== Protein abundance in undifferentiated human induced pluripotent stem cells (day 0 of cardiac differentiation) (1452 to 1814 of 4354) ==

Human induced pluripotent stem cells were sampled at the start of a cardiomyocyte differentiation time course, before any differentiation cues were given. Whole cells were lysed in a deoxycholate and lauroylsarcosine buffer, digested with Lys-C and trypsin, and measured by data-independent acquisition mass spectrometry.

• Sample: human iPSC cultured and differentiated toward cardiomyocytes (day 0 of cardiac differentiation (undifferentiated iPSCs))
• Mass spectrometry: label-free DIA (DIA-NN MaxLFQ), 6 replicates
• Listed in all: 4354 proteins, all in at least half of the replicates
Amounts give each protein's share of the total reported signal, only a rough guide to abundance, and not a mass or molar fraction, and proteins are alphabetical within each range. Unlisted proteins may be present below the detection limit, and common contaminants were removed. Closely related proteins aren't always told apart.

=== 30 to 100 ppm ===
AAAS [Q9NRG9]; AACS [Q86V21]; ABCF2 [Q9UG63]; ACADM [P11310]; ADD2 [P35612]; AFDN [P55196]; AGRN [O00468]; AK6 [Q9Y3D8]; AKR7A2 [O43488]; ALDH2 [P05091]; ALDH3A2 [P51648]; ALDH4A1 [P30038]; ANXA11 [P50995]; ANXA7 [P20073]; AP1G1 [O43747]; AP3B1 [O00203]; APOO [Q9BUR5]; APP [P05067]; ARF6 [P62330]; ARFIP1 [P53367]; ARID3A [Q99856]; ARPC1B [O15143]; ASMTL [O95671].
ATP6V1C1 [P21283]; BAZ1B [Q9UIG0]; BCAM [P50895]; BDH2 [Q9BUT1]; BOP1 [Q14137]; BUD31 [P41223]; CCDC47 [Q96A33]; CCS [O14618]; CD2AP [Q9Y5K6]; CDC5L [Q99459]; CDK11B [P21127]; CEBPZ [Q03701]; CENPV [Q7Z7K6]; CHMP2A [O43633]; CISD2 [Q8N5K1]; CLPTM1 [O96005]; CLUH [O75153]; CMPK1 [P30085]; COA3 [Q9Y2R0]; COG2 [Q14746]; COPG1 [Q9Y678]; COPS5 [Q92905]; CPSF2 [Q9P2I0].
CPVL [Q9H3G5]; CRK [P46108]; CSNK2A2 [P19784]; CSTF1 [Q05048]; CSTF3 [Q12996]; CTH [P32929]; CTNNBL1 [Q8WYA6]; CUL1 [Q13616]; CUL2 [Q13617]; CYC1 [P08574]; DAP3 [P51398]; DCTN1 [Q14203]; DCUN1D5 [Q9BTE7]; DDI2 [Q5TDH0]; DDX23 [Q9BUQ8]; DDX27 [Q96GQ7]; DHX36 [Q9H2U1]; DIS3 [Q9Y2L1]; DKC1 [O60832]; DNAJA3 [Q96EY1]; DNAJB11 [Q9UBS4]; DNAJC2 [Q99543]; DNMT1 [P26358].
DNPEP [Q9ULA0]; DPF2 [Q92785]; DRG2 [P55039]; DSP [P15924]; DTYMK [P23919]; DYNC1LI2 [O43237]; ECHDC1 [Q9NTX5]; EDC4 [Q6P2E9]; EIF2AK2 [P19525]; EIF2B4 [Q9UI10]; EIF3J [O75822]; EIF4E2 [O60573]; EMC1 [Q8N766]; EMC2 [Q15006]; EPPK1 [P58107]; EXOSC7 [Q15024]; EXOSC9 [Q06265]; FAM3C [Q92520]; FBXO2 [Q9UK22]; FDXR [P22570]; FERMT2 [Q96AC1]; FHL1 [Q13642]; FIP1L1 [Q6UN15].
FKBP5 [Q13451]; FLOT1 [O75955]; FTH1 [P02794]; FTL [P02792]; FTSJ3 [Q8IY81]; GALNT2 [Q10471]; GALNT7 [Q86SF2]; GATAD2A [Q86YP4]; GET4 [Q7L5D6]; GFUS [Q13630]; GJA1 [P17302]; GLB1 [P16278]; GLG1 [Q92896]; GLYR1 [Q49A26]; GNAS [Q5JWF2]; GNG12 [Q9UBI6]; GPX1 [P07203]; GRHPR [Q9UBQ7]; GRSF1 [Q12849]; GSDMD [P57764]; GSN [P06396]; GTF3C1 [Q12789]; GTF3C4 [Q9UKN8].
GYG1 [P46976]; HARS1 [P12081]; HDAC1 [Q13547]; HMGN5 [P82970]; IFT25 [Q9Y547]; IK [Q13123]; IMP3 [Q9NV31]; IPO11 [Q9UI26]; IRF2BPL [Q9H1B7]; IRGQ [Q8WZA9]; ITPK1 [Q13572]; IVD [P26440]; JUP [P14923]; KIF1A [Q12756]; KIF2A [O00139]; KIF2C [Q99661]; KLC1 [Q07866]; KTN1 [Q86UP2]; LAMTOR1 [Q6IAA8]; LETM1 [O95202]; LIG1 [P18858]; LIG3 [P49916]; LIPA [P38571].
LSR [Q86X29]; M6PR [P20645]; MACF1 [Q9UPN3]; MAGEA4 [P43358]; MAP1B [P46821]; MAP2K6 [P52564]; MAP7 [Q14244]; MBD3 [O95983]; MBOAT7 [Q96N66]; MCFD2 [Q8NI22]; ME2 [P23368]; MESD [Q14696]; METTL3 [Q86U44]; MMS19 [Q96T76]; MOB1B/MOB1A [Q7L9L4]; MOGS [Q13724]; MPST [P25325]; MRPL11 [Q9Y3B7]; MRPL19 [P49406]; MRPL24 [Q96A35]; MRPL44 [Q9H9J2]; MRPL47 [Q9HD33]; MRPL50 [Q8N5N7].
MRPL58 [Q14197]; MRPL9 [Q9BYD2]; MRPS17 [Q9Y2R5]; MRPS23 [Q9Y3D9]; MRPS27 [Q92552]; MRPS9 [P82933]; MSMO1 [Q15800]; MTA3 [Q9BTC8]; MYCBP [Q99417]; MYDGF [Q969H8]; MYO1B [O43795]; NAA10 [P41227]; NAXE [Q8NCW5]; NCAPD2 [Q15021]; NCAPG [Q9BPX3]; NCAPH [Q15003]; NCKAP1 [Q9Y2A7]; NDUFA10 [O95299]; NDUFA11 [Q86Y39]; NDUFB11 [Q9NX14]; NDUFB8 [O95169]; NDUFS4 [O43181]; NECTIN2 [Q92692].
NIF3L1 [Q9GZT8]; NIP7 [Q9Y221]; NOB1 [Q9ULX3]; NOC4L [Q9BVI4]; NRAS [P01111]; NSF [P46459]; NSUN2 [Q08J23]; NT5DC1 [Q5TFE4]; NTPCR [Q9BSD7]; NUBP2 [Q9Y5Y2]; NUCB1 [Q02818]; NUDT16L1 [Q9BRJ7]; NUP153 [P49790]; NUP160 [Q12769]; NUP205 [Q92621]; NUP35 [Q8NFH5]; NUP85 [Q9BW27]; NUP88 [Q99567]; NUP98 [P52948]; OGDH [Q02218]; ORC2 [Q13416]; OSBPL9 [Q96SU4]; OXCT1 [P55809].
PACSIN2 [Q9UNF0]; PAK2 [Q13177]; PALS2 [Q9NZW5]; PCK2 [Q16822]; PCYOX1 [Q9UHG3]; PDCD6 [O75340]; PEA15 [Q15121]; PES1 [O00541]; PFKL [P17858]; PGM1 [P36871]; PICALM [Q13492]; PIN4 [Q9Y237]; PLBD2 [Q8NHP8]; PLCG1 [P19174]; PLEC [Q15149]; PML [P29590]; PMPCB [O75439]; POGZ [Q7Z3K3]; POLDIP2 [Q9Y2S7]; POLDIP3 [Q9BY77]; POLR2B [P30876]; POU2F1 [P14859]; PPIL4 [Q8WUA2].
PPM1B [O75688]; PPME1 [Q9Y570]; PPP1R7 [Q15435]; PPP3CA [Q08209]; PPP3CB/PPP3CC/PPP3CA [P16298]; PREP [P48147]; PRIM1 [P49642]; PRIM2 [P49643]; PRPF4 [O43172]; PRRC1 [Q96M27]; PSMF1 [Q92530]; PTK2 [Q05397]; PTPN11 [Q06124]; PTRHD1 [Q6GMV3]; PUM1 [Q14671]; PUS1 [Q9Y606]; PWP2 [Q15269]; PXDN [Q92626]; PXN [P49023]; PYCR1 [P32322]; PYCR2 [Q96C36]; QRICH1 [Q2TAL8]; QTRT1 [Q9BXR0].
RAB34 [Q9BZG1]; RAB3A [P20336]; RAB3GAP2 [Q9H2M9]; RAE1 [P78406]; RAVER1 [Q8IY67]; RBM3 [P98179]; RBP1 [P09455]; RDX [P35241]; RNF20 [Q5VTR2]; RPE [Q96AT9]; RRP12 [Q5JTH9]; RRP1B [Q14684]; SAP30BP [Q9UHR5]; SART1 [O43290]; SCFD1 [Q8WVM8]; SDHA [P31040]; SEC13 [P55735]; SEC22B [O75396]; SEC23B [Q15437]; SEC23IP [Q9Y6Y8]; SEC63 [Q9UGP8]; SEH1L [Q96EE3]; SELENOH [Q8IZQ5].
SEPTIN10 [Q9P0V9]; SERPINB1/SERPINB9 [P30740]; SH3PXD2B [A1X283]; SIN3A [Q96ST3]; SLC25A11 [Q02978]; SLC25A4 [P12235]; SMAP1 [Q8IYB5]; SMARCE1 [Q969G3]; SMN1 [Q16637]; SMYD5 [Q6GMV2]; SNW1 [Q13573]; SNX5 [Q9Y5X3]; SNX6 [Q9UNH7]; SOD2 [P04179]; SON [P18583]; SOX2 [P48431]; SPAG7 [O75391]; SPATS2L [Q9NUQ6]; SRP68 [Q9UHB9]; SRPRB [Q9Y5M8]; SSBP3 [Q9BWW4]; STRBP [Q96SI9]; STUB1 [Q9UNE7].
STX7 [O15400]; SUPT5H [O00267]; SWAP70 [Q9UH65]; TACC3 [Q9Y6A5]; TARBP2 [Q15633]; TBC1D15 [Q8TC07]; TBL3 [Q12788]; TBRG4 [Q969Z0]; TCEAL4 [Q96EI5]; THOP1 [P52888]; THUMPD1 [Q9NXG2]; TIA1 [P31483]; TIAL1 [Q01085]; TK1 [P04183]; TMCO1 [Q9UM00]; TMED5 [Q9Y3A6]; TMEM165 [Q9HC07]; TOMM34 [Q15785]; TP53BP1 [Q12888]; TRA2B [P62995]; TRIM24 [O15164]; TRIP10 [Q15642]; TRIP6 [Q15654].
TRMT10C [Q7L0Y3]; TSFM [P43897]; TSPAN6 [O43657]; TUBB4B/TUBB2A/TUBB2B [P68371]; TUBB6 [Q9BUF5]; TUBG1 [P23258]; TXLNG [Q9NUQ3]; TXNL4A [P83876]; UBA3 [Q8TBC4]; UBA6 [A0AVT1]; UBE2O [Q9C0C9]; UBE2S [Q16763]; UBE2V2 [Q15819]; UBXN7 [O94888]; UCHL3 [P15374]; UGGT1 [Q9NYU2]; UNC119B [A6NIH7]; UNG [P13051]; UPF3B [Q9BZI7]; URM1 [Q9BTM9]; UTP18 [Q9Y5J1]; UTP20 [O75691]; VAMP3 [Q15836].
VAPB [O95292]; VCAN [P13611]; VKORC1L1 [Q8N0U8]; VMA21 [Q3ZAQ7]; VPS29 [Q9UBQ0]; VPS4B [O75351]; VRK1 [Q99986]; WBP11 [Q9Y2W2]; WBP2 [Q969T9]; WDR36 [Q8NI36]; WDR5 [P61964]; XPNPEP1 [Q9NQW7]; XPO7 [Q9UIA9]; YARS2 [Q9Y2Z4]; ZC3HAV1 [Q7Z2W4]; ZNF281 [Q9Y2X9]; ZNF326 [Q5BKZ1]; ZNF638 [Q14966].